LOC100527630, Proteasome subunit alpha type in Glycine max [I1JLZ4]

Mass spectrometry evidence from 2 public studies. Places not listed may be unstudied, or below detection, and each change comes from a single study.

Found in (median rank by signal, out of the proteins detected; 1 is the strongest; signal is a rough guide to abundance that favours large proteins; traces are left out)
  tempeh (microbial community with Glycine max)  no. 430 of 1100 (1 study)
  miso (microbial community with Glycine max)  no. 500 of 1200 (1 study)
  root  no. 3500 of 5500 (1 study)